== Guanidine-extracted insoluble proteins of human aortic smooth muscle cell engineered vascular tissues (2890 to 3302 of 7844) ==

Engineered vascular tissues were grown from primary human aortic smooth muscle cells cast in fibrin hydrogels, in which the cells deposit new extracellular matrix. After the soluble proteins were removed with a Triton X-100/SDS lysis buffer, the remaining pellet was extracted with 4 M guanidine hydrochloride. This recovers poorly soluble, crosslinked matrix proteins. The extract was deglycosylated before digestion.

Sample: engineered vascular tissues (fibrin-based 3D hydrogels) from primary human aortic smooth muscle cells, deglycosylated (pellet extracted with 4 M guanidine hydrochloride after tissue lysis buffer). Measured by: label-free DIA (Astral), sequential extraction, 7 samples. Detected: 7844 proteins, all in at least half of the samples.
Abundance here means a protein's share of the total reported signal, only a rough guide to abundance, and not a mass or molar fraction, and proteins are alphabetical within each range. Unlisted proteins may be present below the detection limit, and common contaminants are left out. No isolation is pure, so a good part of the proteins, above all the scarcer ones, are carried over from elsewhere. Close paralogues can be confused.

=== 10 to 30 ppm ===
Gene,Name,Known location
AAAS,Aladin,nucleus and nuclear pore complex
AATF,Protein AATF,nucleus and nucleolus
ACAD8,"Isobutyryl-CoA dehydrogenase, mitochondrial",mitochondrion
ACSF3,"Malonate--CoA ligase ACSF3, mitochondrial",mitochondrion
ACSS2,"Acetyl-coenzyme A synthetase, cytoplasmic",cytoplasm and cytosol
ADGRE5,Adhesion G protein-coupled receptor E5,cell membrane and secreted
ADISSP,Adipose-secreted signaling protein,secreted
AGTRAP,Type-1 angiotensin II receptor-associated protein,endoplasmic reticulum and Golgi
AHR,Aryl hydrocarbon receptor,cytoplasm and nucleus
AKAP8,A-kinase anchor protein 8,nucleus and nucleolus
AKT2,RAC-beta serine/threonine-protein kinase,cytoplasm and nucleus
ALDH16A1,Aldehyde dehydrogenase family 16 member A1,
ALDH3A2,Aldehyde dehydrogenase family 3 member A2,microsome membrane and endoplasmic reticulum
ALG11,"GDP-Man:Man(3)GlcNAc(2)-PP-Dol alpha-1,2-mannosyltransferase",endoplasmic reticulum
AMBRA1,Activating molecule in BECN1-regulated autophagy protein 1,endoplasmic reticulum and cytoplasm
ANAPC1,Anaphase-promoting complex subunit 1,
ANGPTL4,Angiopoietin-related protein 4,secreted and extracellular space
ANKZF1,tRNA endonuclease ANKZF1,cytoplasm
ANO6,Anoctamin-6,cell membrane
AP1S1,AP-1 complex subunit sigma-1A,Golgi and cytoplasmic vesicle membrane
AP4M1,AP-4 complex subunit mu-1,Golgi and early endosome
APEH,Acylamino-acid-releasing enzyme,cytoplasm
APOE,Apolipoprotein E,secreted and extracellular space
ARFGAP1,ADP-ribosylation factor GTPase-activating protein 1,cytoplasm and Golgi
ARFGAP2,ADP-ribosylation factor GTPase-activating protein 2,cytoplasm and Golgi
ARHGAP10,Rho GTPase-activating protein 10,cytoplasm and perinuclear region
ARHGAP22,Rho GTPase-activating protein 22,cytoplasm and nucleus
ARHGEF12,Rho guanine nucleotide exchange factor 12,cytoplasm and membrane
ARIH1,E3 ubiquitin-protein ligase ARIH1,cytoplasm and nucleus
ARMT1,Damage-control phosphatase ARMT1,
ASAH1,Acid ceramidase,lysosome and secreted
ASAP2,"Arf-GAP with SH3 domain, ANK repeat and PH domain-containing protein 2",cytoplasm and Golgi
ATOX1,Copper transport protein ATOX1,
ATP11C,Phospholipid-transporting ATPase IG,cell membrane and endoplasmic reticulum
ATPAF1,ATP synthase mitochondrial F1 complex assembly factor 1,mitochondrion
BACC1,BPTF-associated chromatin complex component 1,nucleus
BAG6,Large proline-rich protein BAG6,cytoplasm and cytosol
BCCIP,BRCA2 and CDKN1A-interacting protein,nucleus and cytoplasm
BCKDK,Branched-chain alpha-ketoacid dehydrogenase kinase,mitochondrion
BLTP1,Bridge-like lipid transfer protein family member 1,cell membrane and endoplasmic reticulum
C11orf54,Ester hydrolase C11orf54,nucleus and cytoplasm
C19orf47,Uncharacterized protein C19orf47,
C1GALT1,Glycoprotein-N-acetylgalactosamine 3-beta-galactosyltransferase 1,membrane
C9orf78,Splicing factor C9orf78,nucleus and chromosome
CA12,Carbonic anhydrase 12,membrane and cell membrane
CARM1,Histone-arginine methyltransferase CARM1,nucleus and cytoplasm
CASP6,Caspase-6,cytoplasm and nucleus
CAST,Calpastatin,
CC2D1A,Coiled-coil and C2 domain-containing protein 1A,cytoplasm and nucleus
CCDC9B,Coiled-coil domain-containing protein 9B,
CDC27,Cell division cycle protein 27 homolog,nucleus and cytoplasm
CDC73,Parafibromin,nucleus
CDK5RAP3,CDK5 regulatory subunit-associated protein 3,endoplasmic reticulum and cytoplasm
CENPC,Centromere protein C,nucleus and chromosome
CEP44,Centrosomal protein of 44 kDa,cytoplasm and cytoskeleton
CFAP20,Cilia- and flagella-associated protein 20,nucleus and cytoplasm
CHD2,Chromodomain-helicase-DNA-binding protein 2,nucleus
CHLSN,Protein cholesin,secreted
CHM,Rab proteins geranylgeranyltransferase component A 1,cytoplasm and cytosol
CHORDC1,Cysteine and histidine-rich domain-containing protein 1,
CHST14,Carbohydrate sulfotransferase 14,Golgi
CHTOP,Chromatin target of PRMT1 protein,nucleus and nucleolus
CLCN3,H(+)/Cl(-) exchange transporter 3,early endosome membrane and late endosome membrane
CLN5,Bis(monoacylglycero)phosphate synthase CLN5,lysosome and membrane
COL15A1,Collagen alpha-1(XV) chain,secreted and extracellular space
COMMD1,COMM domain-containing protein 1,nucleus and cytoplasm
COMMD5,COMM domain-containing protein 5,cytoplasm and nucleus
COX4I1,"Cytochrome c oxidase subunit 4 isoform 1, mitochondrial",mitochondrion
COX6A1,"Cytochrome c oxidase subunit 6A1, mitochondrial",mitochondrion
CRNKL1,Crooked neck-like protein 1,nucleus
CRYL1,Lambda-crystallin homolog,cytoplasm
CRYZL1,Quinone oxidoreductase-like protein 1,early endosome
CSTF1,Cleavage stimulation factor subunit 1,nucleus
CTIF,CBP80/20-dependent translation initiation factor,cytoplasm and perinuclear region
DAP3,Small ribosomal subunit protein mS29,mitochondrion
DAPK3,Death-associated protein kinase 3,nucleus and pml body
DARS2,"Aspartate--tRNA ligase, mitochondrial",mitochondrion
DCAF7,DDB1- and CUL4-associated factor 7,cytoplasm and nucleus
DENND10,DENN domain-containing protein 10,late endosome
DENND6A,Protein DENND6A,recycling endosome and cytoplasm
DHX36,ATP-dependent DNA/RNA helicase DHX36,nucleus and cytoplasm
DHX38,Pre-mRNA-splicing factor ATP-dependent RNA helicase PRP16,nucleus
DHX57,Putative ATP-dependent RNA helicase DHX57,
DIAPH2,Protein diaphanous homolog 2,cytoplasm and cytosol
DIP2A,Disco-interacting protein 2 homolog A,cell membrane and mitochondrion
DNAJB6,DnaJ homolog subfamily B member 6,cytoplasm and perinuclear region
DNM3,Dynamin-3,cytoplasm and cytoskeleton
DNTTIP1,Deoxynucleotidyltransferase terminal-interacting protein 1,nucleus
DOCK1,Dedicator of cytokinesis protein 1,cytoplasm and membrane
DOK1,Docking protein 1,cytoplasm and nucleus
DSP,Desmoplakin,cell junction and desmosome
EARS2,"Nondiscriminating glutamyl-tRNA synthetase EARS2, mitochondrial",mitochondrion
EHBP1L1,EH domain-binding protein 1-like protein 1,endosome
EHD3,EH domain-containing protein 3,recycling endosome membrane and cell membrane
EHHADH,Peroxisomal bifunctional enzyme,peroxisome
EI24,Etoposide-induced protein 2.4 homolog,nucleus and cytoplasm
EIF1,Eukaryotic translation initiation factor 1,cytoplasm
EIF2AK4,eIF-2-alpha kinase GCN2,cytoplasm
EIF2B1,Translation initiation factor eIF2B subunit alpha,cytoplasm and cytosol
EIF2B5,Translation initiation factor eIF2B subunit epsilon,cytoplasm and cytosol
ELOA,Elongin-A,nucleus
ELP1,Elongator complex protein 1,cytoplasm and nucleus
EML1,Echinoderm microtubule-associated protein-like 1,cytoplasm and perinuclear region
EMSY,BRCA2-interacting transcriptional repressor EMSY,nucleus
EOGT,EGF domain-specific O-linked N-acetylglucosamine transferase,endoplasmic reticulum
EPHX1,Epoxide hydrolase 1,microsome membrane and endoplasmic reticulum
ERBB2,Receptor tyrosine-protein kinase erbB-2,cell membrane and cell projection
EXOSC3,Exosome complex component RRP40,cytoplasm and nucleus
EXOSC5,Exosome complex component RRP46,nucleus and nucleolus
FAF1,FAS-associated factor 1,nucleus
FAM120C,Constitutive coactivator of PPAR-gamma-like protein 2,
FAM3C,Protein FAM3C,secreted and cytoplasmic vesicle
FHIP2A,FHF complex subunit HOOK interacting protein 2A,
FHOD1,FH1/FH2 domain-containing protein 1,cytoplasm and cytoskeleton
FLAD1,FAD synthase,mitochondrion and cytoplasm
FMNL3,Formin-like protein 3,cytoplasm and cell membrane
FN3K,Fructosamine-3-kinase,
FRMD4A,FERM domain-containing protein 4A,cytoplasm and cytoskeleton
FTO,Alpha-ketoglutarate-dependent dioxygenase FTO,nucleus and cytoplasm
FUT11,GDP-fucose protein O-fucosyltransferase 4,endoplasmic reticulum
GALK2,N-acetylgalactosamine kinase,
GBP2,Guanylate-binding protein 2,cytoplasmic vesicle membrane and Golgi
GHDC,GH3 domain-containing protein,endoplasmic reticulum and nucleus
GIGYF2,GRB10-interacting GYF protein 2,
GIT1,ARF GTPase-activating protein GIT1,cytoplasm and synapse
GMPR,GMP reductase 1,
GOLGB1,Golgin subfamily B member 1,Golgi
GORASP1,Golgi reassembly-stacking protein 1,Golgi and endoplasmic reticulum
GPC6,Glypican-6,cell membrane and secreted
GRWD1,Glutamate-rich WD repeat-containing protein 1,nucleus and nucleolus
GSK3A,Glycogen synthase kinase-3 alpha,
GTF2H1,General transcription factor IIH subunit 1,nucleus
GTF3C3,General transcription factor 3C polypeptide 3,nucleus
HDHD2,Haloacid dehalogenase-like hydrolase domain-containing protein 2,
HDHD5,Haloacid dehalogenase-like hydrolase domain-containing 5,
HLTF,Helicase-like transcription factor,cytoplasm and nucleus
HPRT1,Hypoxanthine-guanine phosphoribosyltransferase,cytoplasm
HYCC1,Hyccin,cytoplasm and cytosol
IAH1,Isoamyl acetate-hydrolyzing esterase 1 homolog,
IBA57,"Iron-sulfur cluster assembly factor IBA57, mitochondrial",mitochondrion
IFIT1,Antiviral innate immune response effector IFIT1,cytoplasm
IL13RA2,Interleukin-13 receptor subunit alpha-2,cell membrane
IL6ST,Interleukin-6 receptor subunit beta,cell membrane and secreted
IMP4,U3 small nucleolar ribonucleoprotein protein IMP4,nucleus and nucleolus
INPPL1,"Phosphatidylinositol 3,4,5-trisphosphate 5-phosphatase 2",cytoplasm and cytosol
INTS1,Integrator complex subunit 1,nucleus
INTS12,Integrator complex subunit 12,nucleus
IRF2BPL,Probable E3 ubiquitin-protein ligase IRF2BPL,nucleus
IRF3,Interferon regulatory factor 3,cytoplasm and nucleus
IST1,IST1 homolog,cytoplasmic vesicle and cytoplasm
ITGA3,Integrin alpha-3,cell membrane and cell projection
ITPR1,"Inositol 1,4,5-trisphosphate-gated calcium channel ITPR1",endoplasmic reticulum and cytoplasmic vesicle
ITSN1,Intersectin-1,endomembrane system and synapse
JCHAIN,Immunoglobulin J chain,secreted
KDSR,3-ketodihydrosphingosine reductase,endoplasmic reticulum
KIF13B,Kinesin-like protein KIF13B,cytoplasm and cytoskeleton
KIRREL1,Kin of IRRE-like protein 1,cell membrane
KLC4,Kinesin light chain 4,cytoplasm and cytoskeleton
KPNA2,Importin subunit alpha-1,cytoplasm and nucleus
LARP6,La-related protein 6,cytoplasm and nucleus
LDLRAP1,Low density lipoprotein receptor adapter protein 1,cytoplasm
LEMD3,Inner nuclear membrane protein Man1,nucleus
LIN7C,Protein lin-7 homolog C,cell membrane and basolateral cell membrane
LLGL1,Lethal(2) giant larvae protein homolog 1,early endosome membrane and Golgi
LNPK,Endoplasmic reticulum junction formation protein lunapark,endoplasmic reticulum
LOXL3,Lysyl oxidase homolog 3,secreted and extracellular space
LPGAT1,Acyl-CoA:lysophosphatidylglycerol acyltransferase 1,endoplasmic reticulum
LRRC57,Leucine-rich repeat-containing protein 57,membrane
LTV1,Protein LTV1 homolog,cytoplasm
LUM,Lumican,secreted and extracellular space
MAN1B1,"Endoplasmic reticulum mannosyl-oligosaccharide 1,2-alpha-mannosidase",endoplasmic reticulum
MAOA,Amine oxidase [flavin-containing] A,mitochondrion
MARK2,Serine/threonine-protein kinase MARK2,cell membrane and cytoplasm
MARK3,MAP/microtubule affinity-regulating kinase 3,cell membrane and cell projection
MB21D2,Nucleotidyltransferase MB21D2,
MBD1,Methyl-CpG-binding domain protein 1,nucleus and chromosome
MDK,Midkine,secreted
ME2,"NAD-dependent malic enzyme, mitochondrial",mitochondrion
MEDAG,Mesenteric estrogen-dependent adipogenesis protein,cytoplasm
MEGF6,Multiple epidermal growth factor-like domains protein 6,secreted
MFN1,Mitofusin-1,mitochondrion and cytoplasm
MGLL,Monoglyceride lipase,cytoplasm and cytosol
MICU1,"Calcium uptake protein 1, mitochondrial",mitochondrion
MMS19,MMS19 nucleotide excision repair protein homolog,nucleus and cytoplasm
MOB1B,MOB kinase activator 1B,cytoplasm and nucleus
MON2,Protein MON2 homolog,early endosome membrane
MOSPD2,Motile sperm domain-containing protein 2,endoplasmic reticulum
MPHOSPH8,M-phase phosphoprotein 8,nucleus and chromosome
MPP1,55 kDa erythrocyte membrane protein,cell membrane and cell projection
MPV17,Mitochondrial inner membrane protein Mpv17,mitochondrion
MRPL11,Large ribosomal subunit protein uL11m,mitochondrion
MRPL20,Large ribosomal subunit protein bL20m,mitochondrion
MRPL33,Large ribosomal subunit protein bL33m,mitochondrion
MRPL35,Large ribosomal subunit protein bL35m,mitochondrion
MRPL46,Large ribosomal subunit protein mL46,mitochondrion
MRPS14,Small ribosomal subunit protein uS14m,mitochondrion
MRPS25,Small ribosomal subunit protein mS25,mitochondrion
MSH6,DNA mismatch repair protein Msh6,nucleus and chromosome
MSI2,RNA-binding protein Musashi homolog 2,cytoplasm
MT-ATP8,ATP synthase F(0) complex subunit 8,mitochondrion
MTA1,Metastasis-associated protein MTA1,nucleus and cytoplasm
MTA3,Metastasis-associated protein MTA3,nucleus and cytoplasm
MTMR1,Phosphatidylinositol-3-phosphate phosphatase MTMR1,cell membrane and cytoplasm
MTMR6,"Phosphatidylinositol-3,5-bisphosphate 3-phosphatase MTMR6",cytoplasm and endoplasmic reticulum
MTOR,Serine/threonine-protein kinase mTOR,lysosome and endoplasmic reticulum
MTX2,Metaxin-2,mitochondrion
NACC1,Nucleus accumbens-associated protein 1,nucleus and cytoplasm
NAGLU,Alpha-N-acetylglucosaminidase,lysosome
NCBP1,Nuclear cap-binding protein subunit 1,nucleus and cytoplasm
NCKIPSD,NCK-interacting protein with SH3 domain,nucleus
NDRG3,Protein NDRG3,
NDUFA2,NADH dehydrogenase [ubiquinone] 1 alpha subcomplex subunit 2,mitochondrion
NDUFA7,NADH dehydrogenase [ubiquinone] 1 alpha subcomplex subunit 7,mitochondrion
NEFM,Neurofilament medium polypeptide,cytoplasm and cytoskeleton
NFATC4,"Nuclear factor of activated T-cells, cytoplasmic 4",cytoplasm and nucleus
NHERF2,Na(+)/H(+) exchange regulatory cofactor NHE-RF2,endomembrane system and nucleus
NHLRC3,NHL repeat-containing protein 3,secreted
NIBAN1,Protein Niban 1,cytoplasm and membrane
NIPSNAP3A,Protein NipSnap homolog 3A,cytoplasm and cytosol
NKIRAS2,NF-kappa-B inhibitor-interacting Ras-like protein 2,cytoplasm
NMD3,60S ribosomal export protein NMD3,cytoplasm and nucleus
NOL10,Nucleolar protein 10,nucleus and nucleolus
NPR3,Atrial natriuretic peptide receptor 3,cell membrane
NPTN,Neuroplastin,cell membrane and postsynaptic density
NT5C,"5'(3')-deoxyribonucleotidase, cytosolic type",cytoplasm
NT5DC1,5'-nucleotidase domain-containing protein 1,
NUCB1,Nucleobindin-1,Golgi and cytoplasm
NUDT16L1,Tudor-interacting repair regulator protein,nucleus
NUDT2,Bis(5'-nucleosyl)-tetraphosphatase [asymmetrical],
OAS3,2'-5'-oligoadenylate synthase 3,cytoplasm and nucleus
ODR4,Protein odr-4 homolog,membrane
OGT,UDP-N-acetylglucosamine--peptide N-acetylglucosaminyltransferase 110 kDa subunit,nucleus and cytoplasm
OTUD6B,Deubiquitinase OTUD6B,
OTULINL,Inactive ubiquitin thioesterase OTULINL,cytoplasm and endoplasmic reticulum
OXA1L,Mitochondrial inner membrane protein OXA1L,mitochondrion
PAAF1,Proteasomal ATPase-associated factor 1,
PAK1IP1,p21-activated protein kinase-interacting protein 1,nucleus and nucleolus
PAM,Peptidyl-glycine alpha-amidating monooxygenase,cytoplasmic vesicle and secretory vesicle membrane
PANK4,4'-phosphopantetheine phosphatase,cytoplasm
PCCA,"Propionyl-CoA carboxylase alpha chain, mitochondrial",mitochondrion
PCCB,"Propionyl-CoA carboxylase beta chain, mitochondrial",mitochondrion
PCID2,PCI domain-containing protein 2,cytoplasm and nucleus
PCOLCE2,Procollagen C-endopeptidase enhancer 2,secreted
PCYT1A,Choline-phosphate cytidylyltransferase A,cytoplasm and cytosol
PEAK1,Inactive tyrosine-protein kinase PEAK1,cytoplasm and cytoskeleton
PEX11B,Peroxisomal membrane protein 11B,peroxisome
PFDN2,Prefoldin subunit 2,nucleus and cytoplasm
PFDN5,Prefoldin subunit 5,nucleus and cytoplasm
PHF2,Lysine-specific demethylase PHF2,nucleus and nucleolus
PHF3,PHD finger protein 3,
PHIP,PH-interacting protein,nucleus
PI4KA,Phosphatidylinositol 4-kinase alpha,cytoplasm and cell membrane
PIK3C2A,Phosphatidylinositol 4-phosphate 3-kinase C2 domain-containing subunit alpha,cell membrane and cytoplasmic vesicle
PIK3C3,Phosphatidylinositol 3-kinase catalytic subunit type 3,midbody and late endosome
PLIN3,Perilipin-3,lipid droplet and endosome membrane
PLTP,Phospholipid transfer protein,secreted and nucleus
PMM1,Phosphomannomutase 1,cytoplasm
POGZ,Pogo transposable element with ZNF domain,nucleus and chromosome
POLR1A,DNA-directed RNA polymerase I subunit RPA1,nucleus and nucleolus
POLR1G,DNA-directed RNA polymerase I subunit RPA34,nucleus and nucleolus
POLR2H,"DNA-directed RNA polymerases I, II, and III subunit RPABC3",nucleus and nucleolus
POLR3B,DNA-directed RNA polymerase III subunit RPC2,nucleus and cytoplasm
POLR3D,DNA-directed RNA polymerase III subunit RPC4,nucleus
POM121C,Nuclear envelope pore membrane protein POM 121C,nucleus and nuclear pore complex
PPM1G,Protein phosphatase 1G,cytoplasm and membrane
PPM1M,Protein phosphatase 1M,nucleus
PPP1R8,Nuclear inhibitor of protein phosphatase 1,nucleus and cytoplasm
PPT1,Palmitoyl-protein thioesterase 1,lysosome and secreted
PREX1,"Phosphatidylinositol 3,4,5-trisphosphate-dependent Rac exchanger 1 protein",cytoplasm and cytosol
PRPSAP2,Phosphoribosyl pyrophosphate synthase-associated protein 2,
PSMB2,Proteasome subunit beta type-2,cytoplasm and nucleus
PSMB6,Proteasome subunit beta type-6,cytoplasm and nucleus
PSMB7,Proteasome subunit beta type-7,cytoplasm and nucleus
PSME1,Proteasome activator complex subunit 1,
PSMG1,Proteasome assembly chaperone 1,cytoplasm and endoplasmic reticulum
PTAR1,Protein prenyltransferase alpha subunit repeat-containing protein 1,
PTPN12,Tyrosine-protein phosphatase non-receptor type 12,cytoplasm and cell junction
PUS1,Pseudouridylate synthase 1 homolog,mitochondrion and nucleus
PXK,PX domain-containing protein kinase-like protein,cytoplasm and cell membrane
Q6ZSR9,Uncharacterized protein FLJ45252,
RAB8B,Ras-related protein Rab-8B,cell membrane and cytoplasmic vesicle
RABEP2,Rab GTPase-binding effector protein 2,cytoplasm and early endosome
RABGAP1,Rab GTPase-activating protein 1,cytoplasm and cytosol
RABGGTB,Geranylgeranyl transferase type-2 subunit beta,
RAC2,Ras-related C3 botulinum toxin substrate 2,cytoplasm
RALGAPB,Ral GTPase-activating protein subunit beta,
RASA1,Ras GTPase-activating protein 1,cytoplasm
RASA3,Ras GTPase-activating protein 3,cell membrane
RBBP6,E3 ubiquitin-protein ligase RBBP6,nucleus and nucleolus
RBFOX2,RNA binding protein fox-1 homolog 2,nucleus and cytoplasm
RBM15B,Putative RNA-binding protein 15B,nucleus and nucleoplasm
RBM19,Probable RNA-binding protein 19,nucleus and nucleolus
RBM26,RNA-binding protein 26,
RBM27,RNA-binding protein 27,cytoplasm and nucleus
RBM42,RNA-binding protein 42,nucleus and cytoplasm
RCC1L,RCC1-like G exchanging factor-like protein,mitochondrion
REXO2,"Oligoribonuclease, mitochondrial",mitochondrion and cytoplasm
RFC2,Replication factor C subunit 2,nucleus
RHOC,Rho-related GTP-binding protein RhoC,cell membrane and cleavage furrow
RIGI,Antiviral innate immune response receptor RIG-I,cytoplasm and cell projection
RIN1,Ras and Rab interactor 1,cytoplasm and membrane
RING1,E3 ubiquitin-protein ligase RING1,nucleus
RIOX1,Ribosomal oxygenase 1,nucleus and nucleolus
RIPOR1,Rho family-interacting cell polarization regulator 1,cytoplasm and Golgi
RNF40,E3 ubiquitin-protein ligase BRE1B,nucleus
RPE,Ribulose-phosphate 3-epimerase,
RPTOR,Regulatory-associated protein of mTOR,lysosome and cytoplasm
RTF1,RNA polymerase-associated protein RTF1 homolog,nucleus and nucleoplasm
RTL8A,Retrotransposon Gag-like protein 8A,
S100A4,Protein S100-A4,secreted and nucleus
S100A6,Protein S100-A6,nucleus and cytoplasm
SBF1,Myotubularin-related protein 5,cytoplasm and perinuclear region
SDSL,Serine dehydratase-like,
SEC23B,Protein transport protein Sec23B,cytoplasmic vesicle and copii-coated vesicle membrane
SENP3,Sentrin-specific protease 3,nucleus and nucleolus
SEPTIN6,Septin-6,cytoplasm and cytoskeleton
SERPING1,Plasma protease C1 inhibitor,secreted
SET,Protein SET,cytoplasm and cytosol
SETD1A,Histone-lysine N-methyltransferase SETD1A,nucleus and chromosome
SETD7,Histone-lysine N-methyltransferase SETD7,nucleus and chromosome
SH2D4A,SH2 domain-containing protein 4A,cytoplasm
SH3D19,SH3 domain-containing protein 19,cytoplasm and nucleus
SHOC2,Leucine-rich repeat protein SHOC-2,cytoplasm and nucleus
SHROOM4,Protein Shroom4,cytoplasm and cytoskeleton
SIL1,Nucleotide exchange factor SIL1,endoplasmic reticulum
SLAIN2,SLAIN motif-containing protein 2,cytoplasm and cytoskeleton
SLC15A4,Solute carrier family 15 member 4,lysosome and endosome membrane
SLC2A10,"Solute carrier family 2, facilitated glucose transporter member 10",endomembrane system and cytoplasm
SLC2A3,"Solute carrier family 2, facilitated glucose transporter member 3",cell membrane and perikaryon
SLC37A3,Sugar phosphate exchanger 3,endoplasmic reticulum and lysosome
SLC38A7,Sodium-coupled neutral amino acid transporter 7,lysosome and cell projection
SLC67A1,Solute carrier family 67 member A1,apical cell membrane
SLIT3,Slit homolog 3 protein,secreted
SMAP1,Stromal membrane-associated protein 1,cell membrane
SMARCC1,SWI/SNF complex subunit SMARCC1,nucleus and cytoplasm
SMPD4,Sphingomyelin phosphodiesterase 4,endoplasmic reticulum and Golgi
SOD1,Superoxide dismutase [Cu-Zn],cytoplasm and nucleus
SPATA20,Spermatogenesis-associated protein 20,secreted
SPG7,Mitochondrial inner membrane m-AAA protease component paraplegin,mitochondrion
SPRYD3,SPRY domain-containing protein 3,
SQLE,Squalene monooxygenase,microsome membrane and endoplasmic reticulum
SRP19,Signal recognition particle 19 kDa protein,cytoplasm and nucleus
SRR,Serine racemase,
SSH1,Protein phosphatase Slingshot homolog 1,cytoplasm and cytoskeleton
SSH3,Protein phosphatase Slingshot homolog 3,cytoplasm and cytoskeleton
STAM,Signal transducing adapter molecule 1,cytoplasm and early endosome membrane
STAT5B,Signal transducer and activator of transcription 5B,cytoplasm and nucleus
STXBP5,Syntaxin-binding protein 5,cytoplasm and cell membrane
SUGP2,SURP and G-patch domain-containing protein 2,nucleus
SUPT4H1,Transcription elongation factor SPT4,nucleus
SYNJ1,Synaptojanin-1,cytoplasm and perinuclear region
TAB1,TGF-beta-activated kinase 1 and MAP3K7-binding protein 1,cytoplasm and cytosol
TASOR2,Protein TASOR 2,
TBC1D24,TBC1 domain family member 24,cell membrane and cytoplasm
TBC1D5,TBC1 domain family member 5,endosome membrane and cytoplasmic vesicle
TBL1X,F-box-like/WD repeat-containing protein TBL1X,nucleus
TBX2,T-box transcription factor TBX2,nucleus
TFB1M,"Dimethyladenosine transferase 1, mitochondrial",mitochondrion
TFPI,Tissue factor pathway inhibitor,secreted and microsome membrane
TGFB1,Transforming growth factor beta-1 proprotein,secreted and extracellular space
TGFBR2,TGF-beta receptor type-2,cell membrane and membrane raft
TKFC,Triokinase/FMN cyclase,
TM7SF3,Transmembrane 7 superfamily member 3,cell membrane
TMCO1,Calcium load-activated calcium channel,endoplasmic reticulum and Golgi
TMEM192,Transmembrane protein 192,lysosome and late endosome
TMEM214,Transmembrane protein 214,endoplasmic reticulum
TMEM50A,Transmembrane protein 50A,membrane
TMLHE,"Trimethyllysine dioxygenase, mitochondrial",mitochondrion
TMOD1,Tropomodulin-1,cytoplasm and cytoskeleton
TNFAIP2,Tumor necrosis factor alpha-induced protein 2,
TNS2,Tensin-2,cell junction and focal adhesion
TNXB,Tenascin-X,secreted and extracellular space
TOR1B,Torsin-1B,endoplasmic reticulum and nucleus
TRAF3,TNF receptor-associated factor 3,cytoplasm and endosome
TRAF7,E3 ubiquitin-protein ligase TRAF7,cytoplasmic vesicle and cytoplasm
TRAPPC11,Trafficking protein particle complex subunit 11,Golgi
TRIM26,Tripartite motif-containing protein 26,cytoplasm and nucleus
TRIM4,E3 ubiquitin-protein ligase TRIM4,cytoplasm
TRIO,Triple functional domain protein,cytoplasm and cell projection
TTN,Titin,cytoplasm and nucleus
TUBGCP2,Gamma-tubulin complex component 2,cytoplasm and cytoskeleton
UBAC2,Ubiquitin-associated domain-containing protein 2,endoplasmic reticulum
UBASH3B,Ubiquitin-associated and SH3 domain-containing protein B,cytoplasm and nucleus
UBE2G2,Ubiquitin-conjugating enzyme E2 G2,endoplasmic reticulum and lipid droplet
UBR2,E3 ubiquitin-protein ligase UBR2,nucleus and chromosome
UFC1,Ubiquitin-fold modifier-conjugating enzyme 1,
USP40,Ubiquitin carboxyl-terminal hydrolase 40,
USP47,Ubiquitin carboxyl-terminal hydrolase 47,cytoplasm
UTP20,Small subunit processome component 20 homolog,nucleus and nucleolus
VAPB,Vesicle-associated membrane protein-associated protein B/C,endoplasmic reticulum
VIRMA,Protein virilizer homolog,nucleus and nucleoplasm
VPS53,Vacuolar protein sorting-associated protein 53 homolog,Golgi and endosome membrane
VWA1,von Willebrand factor A domain-containing protein 1,secreted and extracellular space
WASF2,Actin-binding protein WASF2,cytoplasm and cytoskeleton
WBP11,WW domain-binding protein 11,nucleus and cytoplasm
WDR26,WD repeat-containing protein 26,cytoplasm and nucleus
WDR37,WD repeat-containing protein 37,cytoplasm and nucleus
WDR55,WD repeat-containing protein 55,nucleus and nucleolus
WDR82,WD repeat-containing protein 82,nucleus and chromosome
WFS1,Wolframin,endoplasmic reticulum and cytoplasmic vesicle
XAB2,Pre-mRNA-splicing factor SYF1,nucleus
YIF1A,Protein YIF1A,endoplasmic reticulum and Golgi
ZBTB38,Zinc finger and BTB domain-containing protein 38,nucleus and chromosome
ZC3H13,Zinc finger CCCH domain-containing protein 13,nucleus and nucleoplasm
ZC3H7A,Zinc finger CCCH domain-containing protein 7A,nucleus
ZC3H7B,Zinc finger CCCH domain-containing protein 7B,nucleus
ZCCHC24,Zinc finger CCHC domain-containing protein 24,
ZDHHC20,Palmitoyltransferase ZDHHC20,Golgi and cell membrane
ZMYND11,Zinc finger MYND domain-containing protein 11,nucleus and chromosome
ZNF175,Zinc finger protein 175,cytoplasm and nucleus
ZNF346,Zinc finger protein 346,nucleus and nucleolus
ZNF525,Zinc finger protein 525,nucleus
ZNF529,Zinc finger protein 529,nucleus